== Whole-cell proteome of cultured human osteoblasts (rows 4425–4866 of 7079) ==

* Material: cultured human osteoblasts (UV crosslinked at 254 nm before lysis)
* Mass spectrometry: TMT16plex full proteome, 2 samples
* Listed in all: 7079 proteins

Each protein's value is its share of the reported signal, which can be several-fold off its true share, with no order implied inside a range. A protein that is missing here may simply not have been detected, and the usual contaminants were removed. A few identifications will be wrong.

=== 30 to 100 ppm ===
symbol	accession	description
AASDHPPT	Q9NRN7	L-aminoadipate-semialdehyde dehydrogenase-phosphopantetheinyl transferase
ACOT13	Q9NPJ3	Acyl-coenzyme A thioesterase 13
ADAM12	O43184	Disintegrin and metalloproteinase domain-containing protein 12
ADAM17	P78536	Disintegrin and metalloproteinase domain-containing protein 17
ADAMTS2	O95450	A disintegrin and metalloproteinase with thrombospondin motifs 2
AGFG2	O95081	Arf-GAP domain and FG repeat-containing protein 2
ALG3	C9J7S5	Dol-P-Man:Man(5)GlcNAc(2)-PP-Dol alpha-1,3-mannosyltransferase
ALG6	A2A2G4	Dolichyl pyrophosphate Man9GlcNAc2 alpha-1,3-glucosyltransferase
ANKRD13A	Q8IZ07	Ankyrin repeat domain-containing protein 13A
ANKRD44	Q8N8A2	Serine/threonine-protein phosphatase 6 regulatory ankyrin repeat subunit B
AOX1	Q06278	Aldehyde oxidase
ARFRP1	Q13795	ADP-ribosylation factor-related protein 1
ARHGEF28	Q8N1W1	Rho guanine nucleotide exchange factor 28
ARL14EP	Q8N8R7	ARL14 effector protein
ARL6IP6	Q8N6S5	ADP-ribosylation factor-like protein 6-interacting protein 6
ATM	Q13315	Serine-protein kinase ATM
BABAM2	Q9NXR7	BRISC and BRCA1-A complex member 2
BACE1	P56817	Beta-secretase 1
BAZ2A	F8VU39	Bromodomain adjacent to zinc finger domain protein 2A
BBS7	Q8IWZ6	BBSome complex member BBS7
BCR	P11274	Breakpoint cluster region protein
BOLA3	Q53S33	BolA-like protein 3
BRMS1L	Q5PSV4	Breast cancer metastasis-suppressor 1-like protein
BUD23	O43709	18S rRNA (guanine-N(7))-methyltransferase
C2orf49	C9J4K0	Ashwin
C8orf82	Q6P1X6	UPF0598 protein C8orf82
CARHSP1	Q9Y2V2	Calcium-regulated heat-stable protein 1
CASKIN2	Q8WXE0	Caskin-2
CBX8	Q9HC52	Chromobox protein homolog 8
CDS2	O95674	Phosphatidate cytidylyltransferase 2
CDYL	Q9Y232	Chromodomain Y-like protein
CERS6	Q6ZMG9	Ceramide synthase 6
CHCHD2	Q9Y6H1	Coiled-coil-helix-coiled-coil-helix domain-containing protein 2
CHCHD6	J3QTA6	MICOS complex subunit
CLN5	A0A024R644	Ceroid-lipofuscinosis neuronal protein 5
COL7A1	Q02388	Collagen alpha-1(VII) chain
COPS8	E9PGT6	COP9 signalosome complex subunit 8
COQ5	Q5HYK3	2-methoxy-6-polyprenyl-1,4-benzoquinol methylase, mitochondrial
COQ9	H3BNT2	Ubiquinone biosynthesis protein COQ9, mitochondrial
COX15	Q7KZN9	Heme A synthase COX15
CSNK1G3	Q9Y6M4	Casein kinase I isoform gamma-3
CTIF	O43310	CBP80/20-dependent translation initiation factor
CXXC1	K7EQ21	CXXC finger 1 (PHD domain), isoform CRA_c
CYLD	J3KRR7	Ubiquitin carboxyl-terminal hydrolase CYLD
DCBLD1	Q8N8Z6	Discoidin, CUB and LCCL domain-containing protein 1
DCUN1D5	Q9BTE7	DCN1-like protein 5
DNAJC21	Q5F1R6	DnaJ homolog subfamily C member 21
DPP7	Q9UHL4	Dipeptidyl peptidase 2
DSTYK	Q6XUX3	Dual serine/threonine and tyrosine protein kinase
DTD1	A0A087WZV9	D-tyrosyl-tRNA(Tyr) deacylase
ECT2	Q9H8V3	Protein ECT2
ENY2	Q9NPA8	Transcription and mRNA export factor ENY2
EPM2AIP1	Q7L775	EPM2A-interacting protein 1
ESS2	Q96DF8	Splicing factor ESS-2 homolog
EXOSC2	Q13868	Exosome complex component RRP4
FAM111B	Q6SJ93	Serine protease FAM111B
FAM120B	A0A0D9SEJ5	Constitutive coactivator of peroxisome proliferator-activated receptor gamma
FBXO22	Q8NEZ5	F-box only protein 22
FGF2	A0A087WUF6	Fibroblast growth factor
FILIP1L	C9JYJ6	Filamin A-interacting protein 1-like
FKBP2	P26885	Peptidyl-prolyl cis-trans isomerase FKBP2
FMNL2	Q96PY5	Formin-like protein 2
FRMD8	E9PS62	FERM domain-containing protein 8
GAS6	Q14393	Growth arrest-specific protein 6
GHDC	K7ESN3	GH3 domain-containing protein
GK	P32189	Glycerol kinase
GORAB	Q5T7V8	RAB6-interacting golgin
GPN1	Q9HCN4	GPN-loop GTPase 1
GREM1	O60565	Gremlin-1
GSTZ1	A0A0C4DFM0	Glutathione transferase zeta 1 (Maleylacetoacetate isomerase), isoform CRA_c
HINT1	P49773	Adenosine 5'-monophosphoramidase HINT1
HIVEP1	F5H212	Zinc finger protein 40
HMG20A	H0YKL0	High mobility group protein 20A
INTS10	Q9NVR2	Integrator complex subunit 10
IRAK1	D3YTB5	Interleukin-1 receptor-associated kinase 1
IRF3	M0QZB7	Interferon regulatory factor 3
IVNS1ABP	Q9Y6Y0	Influenza virus NS1A-binding protein
JMJD1C	Q15652	Probable JmjC domain-containing histone demethylation protein 2C
KAT8	Q9H7Z6	Histone acetyltransferase KAT8
KATNA1	O75449	Katanin p60 ATPase-containing subunit A1
KCNK2	O95069	Potassium channel subfamily K member 2
KIF13B	Q9NQT8	Kinesin-like protein KIF13B
KIF20B	Q96Q89	Kinesin-like protein KIF20B
KIF3B	O15066	Kinesin-like protein KIF3B
L2HGDH	C9JVN9	L-2-hydroxyglutarate dehydrogenase, mitochondrial
LAPTM4A	Q15012	Lysosomal-associated transmembrane protein 4A
LENG8	Q96PV6	Leukocyte receptor cluster member 8
LPCAT3	Q6P1A2	Lysophospholipid acyltransferase 5
LPXN	O60711	Leupaxin
LYRM7	Q5U5X0	Complex III assembly factor LYRM7
MAPK7	Q13164	Mitogen-activated protein kinase 7
MCM8	Q9UJA3	DNA helicase MCM8
METTL7A	F8VQX6	Methyltransferase-like protein 7A
MFN1	Q8IWA4	Mitofusin-1
MIF4GD	A9UHW6	MIF4G domain-containing protein
MPHOSPH8	Q99549	M-phase phosphoprotein 8
MRPS12	O15235	Small ribosomal subunit protein uS12m
MRPS25	P82663	Small ribosomal subunit protein mS25
MTRR	Q9UBK8	Methionine synthase reductase
NAA30	Q147X3	N-alpha-acetyltransferase 30
NDFIP1	Q9BT67	NEDD4 family-interacting protein 1
NDUFV2	E7EPT4	NADH dehydrogenase [ubiquinone] flavoprotein 2, mitochondrial
NEDD4L	Q96PU5	E3 ubiquitin-protein ligase NEDD4-like
NGDN	G3V4G1	Neuroguidin
NHSL3	Q9P206	NHS-like protein 3
NKIRAS2	K7ERG2	NF-kappa-B inhibitor-interacting Ras-like protein 2
NRBF2	Q96F24	Nuclear receptor-binding factor 2
NRP2	O60462	Neuropilin-2
NSMCE3	Q96MG7	Non-structural maintenance of chromosomes element 3 homolog
NSMCE4A	Q9NXX6	Non-structural maintenance of chromosomes element 4 homolog A
NSRP1	Q9H0G5	Nuclear speckle splicing regulatory protein 1
NUBP1	P53384	Cytosolic Fe-S cluster assembly factor NUBP1
OSBPL1A	Q9BXW6	Oxysterol-binding protein-related protein 1
OXNAD1	C9JLB7	Oxidoreductase NAD-binding domain-containing protein 1
PAM	F8W8D9	Peptidyl-glycine alpha-amidating monooxygenase
PCDH18	Q9HCL0	Protocadherin-18
PDSS1	Q5T2R2	All trans-polyprenyl-diphosphate synthase PDSS1
PEX11B	O96011	Peroxisomal membrane protein 11B
PI4K2B	G5E9Z4	Phosphatidylinositol 4-kinase type 2 beta
PIK3CB	P42338	Phosphatidylinositol 4,5-bisphosphate 3-kinase catalytic subunit beta isoform
PIP5K1A	A6PW57	Phosphatidylinositol 4-phosphate 5-kinase type-1 alpha
PIP5K1C	O60331	Phosphatidylinositol 4-phosphate 5-kinase type-1 gamma
PLEKHF1	K7ELB8	Pleckstrin homology domain-containing family F member 1
PLXDC2	Q6UX71	Plexin domain-containing protein 2
PMM1	Q92871	Phosphomannomutase 1
PPT2	A0A024RCQ8	HCG1999928, isoform CRA_a
PTGIS	Q16647	Prostacyclin synthase
QSER1	Q2KHR3	Glutamine and serine-rich protein 1
REEP4	Q9H6H4	Receptor expression-enhancing protein 4
RFX1	P22670	MHC class II regulatory factor RFX1
RIC1	Q4ADV7	Guanine nucleotide exchange factor subunit RIC1
RLIG1	Q8N999	RNA ligase 1
RPP30	P78346	Ribonuclease P protein subunit p30
RTN2	K7EMR7	Reticulon
SLC19A1	P41440	Reduced folate transporter
SLC30A1	Q9Y6M5	Proton-coupled zinc antiporter SLC30A1
SLX9	Q9NSI2	Ribosome biogenesis protein SLX9 homolog
SMN1	E7EQZ4	Survival motor neuron protein
SPAG1	Q07617	Sperm-associated antigen 1
SPAG7	I3L0X5	Sperm-associated antigen 7
SPATS2	Q86XZ4	Spermatogenesis-associated serine-rich protein 2
SYDE1	Q6ZW31	Rho GTPase-activating protein SYDE1
SYT11	Q9BT88	Synaptotagmin-11
TACC2	O95359	Transforming acidic coiled-coil-containing protein 2
TACC3	Q9Y6A5	Transforming acidic coiled-coil-containing protein 3
TAF1C	Q15572	TATA box-binding protein-associated factor RNA polymerase I subunit C
TAF6	J3KR72	Transcription initiation factor TFIID subunit 6
TANK	Q92844	TRAF family member-associated NF-kappa-B activator
TBC1D24	Q9ULP9	TBC1 domain family member 24
TCEAL4	Q96EI5	Transcription elongation factor A protein-like 4
TGOLN2	O43493	Trans-Golgi network integral membrane protein 2
TMEM209	Q96SK2	Transmembrane protein 209
TRMT2A	F2Z2W7	tRNA (uracil-5-)-methyltransferase homolog A
TSPAN14	H7BXY6	Tetraspanin
TTC39C	Q8N584	Tetratricopeptide repeat protein 39C
TTF2	Q9UNY4	Transcription termination factor 2
TTL	Q8NG68	Tubulin--tyrosine ligase
TYMP	P19971	Thymidine phosphorylase
UBE2D3	A0A087WY85	Ubiquitin-conjugating enzyme E2 D3
UCHL3	A0A087WTB8	Ubiquitin carboxyl-terminal hydrolase
USP28	Q96RU2	Ubiquitin carboxyl-terminal hydrolase 28
USP32	Q8NFA0	Ubiquitin carboxyl-terminal hydrolase 32
VMA12	Q8N511	Vacuolar ATPase assembly protein VMA12
WDR55	Q9H6Y2	WD repeat-containing protein 55
WDSUB1	Q8N9V3	WD repeat, SAM and U-box domain-containing protein 1
WNT5B	Q9H1J7	Protein Wnt-5b
WWP2	O00308	NEDD4-like E3 ubiquitin-protein ligase WWP2
YTHDF1	Q9BYJ9	YTH domain-containing family protein 1
ZDHHC17	Q8IUH5	Palmitoyltransferase ZDHHC17
ZDHHC20	B4DRN8	Palmitoyltransferase
ZFYVE19	H3BRF9	Abscission/NoCut checkpoint regulator
ZNF281	Q9Y2X9	Zinc finger protein 281
ZNHIT6	Q9NWK9	Box C/D snoRNA protein 1

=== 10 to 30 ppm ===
gene_name	protein_id	protein
AAR2	Q9Y312	Protein AAR2 homolog
ACOT8	O14734	Acyl-coenzyme A thioesterase 8
ACOX3	O15254	Peroxisomal acyl-coenzyme A oxidase 3
ACTR8	H0Y849	Actin-related protein 8
AFF4	Q9UHB7	AF4/FMR2 family member 4
AGPAT5	Q9NUQ2	1-acyl-sn-glycerol-3-phosphate acyltransferase epsilon
AKT3	Q9Y243	RAC-gamma serine/threonine-protein kinase
AKTIP	Q9H8T0	AKT-interacting protein
ALAD	P13716	Delta-aminolevulinic acid dehydratase
ALDH1A3	P47895	Retinaldehyde dehydrogenase 3
ALKBH5	Q6P6C2	RNA demethylase ALKBH5
ANAPC10	Q9UM13	Anaphase-promoting complex subunit 10
AP4M1	C9JC87	AP-4 complex subunit mu-1
APIP	Q96GX9	Methylthioribulose-1-phosphate dehydratase
APOO	H7C1U8	MICOS complex subunit
APTX	A0A0A0MRW7	Aprataxin
ARHGAP24	D6RCP5	Rho GTPase-activating protein 24
ARHGEF6	Q15052	Rho guanine nucleotide exchange factor 6
ARID2	Q68CP9	AT-rich interactive domain-containing protein 2
ARL2BP	H3BM52	ADP-ribosylation factor-like protein 2-binding protein
ATF7	P17544	Cyclic AMP-dependent transcription factor ATF-7
ATP9B	F6XUP2	Probable phospholipid-transporting ATPase IIB
B4GAT1	O43505	Beta-1,4-glucuronyltransferase 1
BCKDK	O14874	Branched-chain alpha-ketoacid dehydrogenase kinase
BOLA2	A0A087WZT3	BolA-like protein 2
BORCS6	Q96GS4	BLOC-1-related complex subunit 6
BRD8	B5MCW3	Bromodomain-containing protein 8
BSDC1	Q9NW68	BSD domain-containing protein 1
C12orf45	A0A087WT30	NOP protein chaperone 1
C18orf8	A0A087WZD4	Regulator of MON1-CCZ1 complex
C1D	J3KPZ4	Nuclear nucleic acid-binding protein C1D
C2orf69	Q8N8R5	Mitochondrial protein C2orf69
C6orf203	A0A0D9SEI0	Mitochondrial transcription rescue factor 1
C7orf25	Q9BPX7	UPF0415 protein C7orf25
CBWD2	C9J3G2	COBW domain-containing protein 2
CBX1	B5MD17	Chromobox protein homolog 1
CCDC137	I3L0U5	Coiled-coil domain-containing protein 137
CCDC186	Q7Z3E2	Coiled-coil domain-containing protein 186
CCDC43	Q86WV7	CCDC43 protein
CCNB2	H1UBN3	Cyclin B2
CCND1	F5H437	G1/S-specific cyclin-D1
CDC123	O75794	Translation initiation factor eIF2 assembly protein
CDCA8	Q53HL2	Borealin
CDK6	Q00534	Cyclin-dependent kinase 6
CDK9	P50750	Cyclin-dependent kinase 9
CDKAL1	Q5VV42	Threonylcarbamoyladenosine tRNA methylthiotransferase
CDR2	Q01850	Cerebellar degeneration-related protein 2
CENPV	Q7Z7K6	Centromere protein V
CEP170B	J3KQR7	Centrosomal protein of 170 kDa protein B
CGAS	Q8N884	Cyclic GMP-AMP synthase
CHML	P26374	Rab proteins geranylgeranyltransferase component A 2
CHSY1	Q86X52	Chondroitin sulfate synthase 1
CIR1	Q86X95	Corepressor interacting with RBPJ 1
CLCN3	A0A087WU31	Chloride channel protein
CLDN11	O75508	Claudin-11
CLP1	E9PL17	Polyribonucleotide 5'-hydroxyl-kinase Clp1
COMMD7	Q86VX2	COMM domain-containing protein 7
COQ8A	Q8NI60	Atypical kinase COQ8A, mitochondrial
CPM	P14384	Carboxypeptidase M
CPNE2	Q96FN4	Copine-2
CROT	C9J3D7	Peroxisomal carnitine O-octanoyltransferase
CSNK1D	P48730	Casein kinase I isoform delta
CTDP1	A0A0A0MR03	RNA polymerase II subunit A C-terminal domain phosphatase
CTDSPL2	Q05D32	CTD small phosphatase-like protein 2
CYB5A	P00167	Cytochrome b5
DAP	P51397	Death-associated protein 1
DCAF11	Q8TEB1	DDB1- and CUL4-associated factor 11
DCHS2	Q6V1P9	Protocadherin-23
DCPS	Q96C86	m7GpppX diphosphatase
DDHD1	Q8NEL9	Phospholipase DDHD1
DDTL	A6NHG4	D-dopachrome decarboxylase-like protein
DDX49	Q9Y6V7	Probable ATP-dependent RNA helicase DDX49
DDX51	Q8N8A6	ATP-dependent RNA helicase DDX51
DLGAP4	Q9Y2H0	Disks large-associated protein 4
DMAC2L	Q99766	ATP synthase subunit s, mitochondrial
DNAJB2	C9JRD2	DnaJ homolog subfamily B member 2
DOCK11	A6NIW2	Dedicator of cytokinesis protein 11
DOCK6	K7ESB7	Dedicator of cytokinesis protein 6
ECD	O95905	Protein ecdysoneless homolog
EIF4ENIF1	B1AKL4	Eukaryotic translation initiation factor 4E transporter
ELP6	C9IYN7	Elongator complex protein 6
EMC10	M0R2A0	ER membrane protein complex subunit 10
EP400	Q96L91	E1A-binding protein p400
ERBB2	P04626	Receptor tyrosine-protein kinase erbB-2
ERI1	Q8IV48	3'-5' exoribonuclease 1
EVI5	O60447	Ecotropic viral integration site 5 protein homolog
EXOSC5	Q9NQT4	Exosome complex component RRP46
EXOSC9	Q06265	Exosome complex component RRP45
FAM210A	K7EK00	Protein FAM210A
FASTKD5	Q7L8L6	FAST kinase domain-containing protein 5, mitochondrial
FBXL18	Q96ME1	F-box/LRR-repeat protein 18
FBXW9	Q5XUX1	F-box/WD repeat-containing protein 9
G3V3Y1	G3V3Y1	15-oxoprostaglandin 13-reductase
GALC	A0A0A0MQV0	Galactocerebrosidase
GALNT16	Q8N428	Polypeptide N-acetylgalactosaminyltransferase 16
GFM2	Q969S9	Ribosome-releasing factor 2, mitochondrial
GINS4	Q9BRT9	DNA replication complex GINS protein SLD5
GMFB	P60983	Glia maturation factor beta
GNAI3	P08754	Guanine nucleotide-binding protein G(i) subunit alpha-3
GNB2	P62879	Guanine nucleotide-binding protein G(I)/G(S)/G(T) subunit beta-2
HAUS1	Q96CS2	HAUS augmin-like complex subunit 1
HAUS4	Q9H6D7	HAUS augmin-like complex subunit 4
HAUS6	Q7Z4H7	HAUS augmin-like complex subunit 6
HCFC2	Q9Y5Z7	Host cell factor 2
HEATR6	A0A087WXZ7	HEAT repeat-containing protein 6
HEG1	Q9ULI3	Protein HEG homolog 1
HELZ	J3QS41	Probable helicase with zinc finger domain
HIRIP3	Q9BW71	HIRA-interacting protein 3
HLA-DPB1	P04440	HLA class II histocompatibility antigen, DP beta 1 chain
HMGCR	P04035	3-hydroxy-3-methylglutaryl-coenzyme A reductase
HMGN1	P05114	Non-histone chromosomal protein HMG-14
HOOK2	Q96ED9	Protein Hook homolog 2
HPS6	Q86YV9	BLOC-2 complex member HPS6
ICT1	J3KS15	Peptidyl-tRNA hydrolase ICT1, mitochondrial
IER3IP1	Q9Y5U9	Immediate early response 3-interacting protein 1
IFT140	Q96RY7	Intraflagellar transport protein 140 homolog
IFT88	Q13099	Intraflagellar transport protein 88 homolog
IMP3	Q9NV31	U3 small nucleolar ribonucleoprotein protein IMP3
INPP5B	P32019	Type II inositol 1,4,5-trisphosphate 5-phosphatase
IQSEC1	Q6DN90	IQ motif and SEC7 domain-containing protein 1
ITPK1	Q13572	Inositol-tetrakisphosphate 1-kinase
KAT7	O95251	Histone acetyltransferase KAT7
KIAA0430	G8JLP4	Meiosis arrest female protein 1
KIAA0513	O60268	Uncharacterized protein KIAA0513
KIF21A	Q7Z4S6	Kinesin-like protein KIF21A
KPNA3	O00505	Importin subunit alpha-4
KRT19	P08727	Keratin, type I cytoskeletal 19
LIX1L	Q8IVB5	LIX1-like protein
LPCAT1	Q8NF37	Lysophosphatidylcholine acyltransferase 1
LRCH4	O75427	Leucine-rich repeat and calponin homology domain-containing protein 4
LRRC41	A0A087WTU1	Leucine-rich repeat-containing protein 41
LSM7	K7EML7	U6 snRNA-associated Sm-like protein LSm7
LZIC	Q8WZA0	Protein LZIC
LZTS2	Q9BRK4	Leucine zipper putative tumor suppressor 2
MADD	A0A0A0MRB5	MAP kinase-activating death domain protein
MAN2B2	E9PCD7	Alpha-mannosidase
MAPKAP1	Q9BPZ7	Target of rapamycin complex 2 subunit MAPKAP1
MBD1	A0A0A0MS90	Methyl-CpG-binding domain protein 1
METTL5	B8ZZC8	Methyltransferase-like protein 5
METTL8	B3KW44	Methyltransferase-like protein 8
MICU2	Q8IYU8	Calcium uptake protein 2, mitochondrial
MRPL18	Q9H0U6	Large ribosomal subunit protein uL18m
MSRB3	F5H199	Methionine-R-sulfoxide reductase B3
MYO10	A0A0A0MQX1	Unconventional myosin-X
MYO7A	A0A087WT71	Unconventional myosin-VIIa
NAA20	A8MZB2	N-acetyltransferase 5 (ARD1 homolog, S. cerevisiae), isoform CRA_a
NAGLU	P54802	Alpha-N-acetylglucosaminidase
NAV3	Q8IVL0	Neuron navigator 3
NAXD	Q8IW45	ATP-dependent (S)-NAD(P)H-hydrate dehydratase
NBEAL1	Q6ZS30	Neurobeachin-like protein 1
NCOA2	E7EWM1	Nuclear receptor coactivator 2
NDUFAF4	Q9P032	NADH dehydrogenase [ubiquinone] 1 alpha subcomplex assembly factor 4
NELFCD	H0UI80	Negative elongation factor C/D
NOA1	Q8NC60	Nitric oxide-associated protein 1
NOP10	Q9NPE3	H/ACA ribonucleoprotein complex subunit 3
NUDT16	Q96DE0	U8 snoRNA-decapping enzyme
NUP62	P37198	Nuclear pore glycoprotein p62
OCIAD2	Q56VL3	OCIA domain-containing protein 2
PDXP	Q96GD0	Chronophin
PEX16	E9PQW0	Peroxisomal membrane protein PEX16
PHLDA1	Q8WV24	Pleckstrin homology-like domain family A member 1
PIP4P2	Q8N4L2	Type 2 phosphatidylinositol 4,5-bisphosphate 4-phosphatase
POLG2	Q9UHN1	DNA polymerase subunit gamma-2
POLR3E	A0A0C4DH01	DNA-directed RNA polymerase III subunit RPC5
POLR3F	Q9H1D9	DNA-directed RNA polymerase III subunit RPC6
POLRMT	O00411	DNA-directed RNA polymerase, mitochondrial
PPP1R37	O75864	Protein phosphatase 1 regulatory subunit 37
PPP6R2	O75170	Serine/threonine-protein phosphatase 6 regulatory subunit 2
PRMT9	Q6P2P2	Protein arginine N-methyltransferase 9
PTER	Q96BW5	N-acetyltaurine hydrolase
PTGR3	Q8N4Q0	Prostaglandin reductase 3
PTGS1	P23219	Prostaglandin G/H synthase 1
PTRHD1	Q6GMV3	Putative peptidyl-tRNA hydrolase PTRHD1
PTS	E9PNN3	6-pyruvoyl tetrahydrobiopterin synthase
PYM1	Q9BRP8	Partner of Y14 and mago
QTRT2	Q9H974	Queuine tRNA-ribosyltransferase accessory subunit 2
RAB27A	H3BN55	Ras-related protein Rab-27A
RAB27B	O00194	Ras-related protein Rab-27B
RABIF	P47224	Guanine nucleotide exchange factor MSS4
RAD23A	P54725	UV excision repair protein RAD23 homolog A
RAP2B	P61225	Ras-related protein Rap-2b
RAPGEF1	Q13905	Rap guanine nucleotide exchange factor 1
RASA2	A0A0A0MSJ9	Ras GTPase-activating protein 2
RBBP9	A0A087WYQ5	Putative hydrolase RBBP9
RBFOX2	O43251	RNA binding protein fox-1 homolog 2
RBM33	H0Y3K4	RNA-binding protein 33
RDH13	Q8NBN7	Retinol dehydrogenase 13
RGS10	O43665	Regulator of G-protein signaling 10
RHOT1	H7BXZ6	Mitochondrial Rho GTPase
RHOT2	Q8IXI1	Mitochondrial Rho GTPase 2
RIOK3	B4E1Q4	Serine/threonine-protein kinase RIO3
RMND5A	Q9H871	E3 ubiquitin-protein transferase RMND5A
RPAP2	Q8IXW5	Putative RNA polymerase II subunit B1 CTD phosphatase RPAP2
RPL36A	J3KQN4	60S ribosomal protein L36a
RPP38	P78345	Ribonuclease P protein subunit p38
RRP15	Q9Y3B9	RRP15-like protein
RRP36	Q96EU6	Ribosomal RNA processing protein 36 homolog
RTL8C	A6ZKI3	Retrotransposon Gag-like protein 8C
RUNX1	H9KVB1	Runt-related transcription factor 1
RYBP	Q8N488	RING1 and YY1-binding protein
SAR1A	Q9NR31	Small COPII coat GTPase SAR1A
SDF2L1	Q9HCN8	Stromal cell-derived factor 2-like protein 1
SEC11C	B4DI03	Signal peptidase complex catalytic subunit SEC11
SENP3-EIF4A1	A0A087X0R7	Protein SENP3-EIF4A1
SETX	Q7Z333	Probable helicase senataxin
SF3B4	Q15427	Splicing factor 3B subunit 4
SIAE	Q9HAT2	Sialate O-acetylesterase
SKIC8	Q9GZS3	Superkiller complex protein 8
SLC15A4	B6ZDF2	Solute carrier family 15 member 4
SLC25A17	O43808	Peroxisomal membrane protein PMP34
SLC35A3	Q9Y2D2	UDP-N-acetylglucosamine transporter
SLC38A5	C9JHH7	Sodium-coupled neutral amino acid transporter 5
SLC43A3	E9PS74	Solute carrier family 43 member 3
SLC9A1	P19634	Sodium/hydrogen exchanger 1
SMAP2	A0A087WV97	Stromal membrane-associated protein 2
SMYD2	Q9NRG4	N-lysine methyltransferase SMYD2
SNAPC4	Q5SXM2	snRNA-activating protein complex subunit 4
SOCS6	O14544	Suppressor of cytokine signaling 6
SPC24	Q8NBT2	Kinetochore protein Spc24
SPG11	Q96JI7	Spatacsin
SPICE1	Q8N0Z3	Spindle and centriole-associated protein 1
SQLE	Q14534	Squalene monooxygenase
SSH1	Q8WYL5	Protein phosphatase Slingshot homolog 1
STARD7	Q9NQZ5	StAR-related lipid transfer protein 7, mitochondrial
STEAP1	Q9UHE8	STEAP1 protein
STK17B	O94768	Serine/threonine-protein kinase 17B
STXBP4	E7EPP7	Syntaxin-binding protein 4
SUSD5	O60279	Sushi domain-containing protein 5
SYVN1	Q86TM6	E3 ubiquitin-protein ligase synoviolin
SZRD1	Q7Z422	SUZ RNA-binding domain-containing
TACO1	Q9BSH4	Translational activator of cytochrome c oxidase 1
TAMM41	Q96BW9	Phosphatidate cytidylyltransferase, mitochondrial
TANGO2	Q6ICL3	Transport and Golgi organization protein 2 homolog
TARBP1	Q13395	tRNA (guanosine(18)-2'-O)-methyltransferase TARBP1
TCP11L1	E9PJ55	T-complex protein 11-like protein 1
THBS3	F5H4Z8	Thrombospondin-3
TIMM17B	O60830	Mitochondrial import inner membrane translocase subunit Tim17-B
TLK1	Q9UKI8	Serine/threonine-protein kinase tousled-like 1
TMCO3	Q6UWJ1	Transmembrane and coiled-coil domain-containing protein 3
TMEM11	P17152	Transmembrane protein 11, mitochondrial
TMEM200A	Q86VY9	Transmembrane protein 200A
TMEM70	Q9BUB7	Transmembrane protein 70, mitochondrial
TNIP1	A0A0A0MRZ4	TNFAIP3-interacting protein 1
TOP3A	Q13472	DNA topoisomerase 3-alpha
TOP3B	H0Y6W0	DNA topoisomerase
TPD52L1	E9PNK6	Tumor protein D53
TRIM38	O00635	E3 ubiquitin-protein ligase TRIM38
TTI2	E5RIH5	TELO2-interacting protein 2
TXNDC11	Q6PKC3	Thioredoxin domain-containing protein 11
TXNL4A	P83876	Thioredoxin-like protein 4A
UBE2A	A0A0D9SG71	Ubiquitin-conjugating enzyme E2 A
UBE2J1	Q9Y385	Ubiquitin-conjugating enzyme E2 J1
UBE2R2	Q712K3	Ubiquitin-conjugating enzyme E2 R2
UGCG	Q16739	Ceramide glucosyltransferase
UPF3B	Q9BZI7	Regulator of nonsense transcripts 3B
USP11	G5E9A6	Ubiquitin carboxyl-terminal hydrolase 11
VMA21	Q3ZAQ7	Vacuolar ATPase assembly integral membrane protein VMA21
VMP1	Q96GC9	Vacuole membrane protein 1
VPS37A	Q8NEZ2	Vacuolar protein sorting-associated protein 37A
WBP4	O75554	WW domain-binding protein 4
WDR6	A0A087X295	WD repeat-containing protein 6
WDR61	H0YN81	WD repeat-containing protein 61
WDR74	Q6RFH5	WD repeat-containing protein 74
ZC3H4	M0QY97	Zinc finger CCCH domain-containing protein 4
ZFP91-CNTF	A0A0A6YYC7	HCG2042749, isoform CRA_d
ZGPAT	Q8N5A5	Zinc finger CCCH-type with G patch domain-containing protein
ZMAT2	Q96NC0	Zinc finger matrin-type protein 2
ZMYND11	A0A0A0MRY2	Zinc finger MYND domain-containing protein 11
ZNF706	Q9Y5V0	Zinc finger protein 706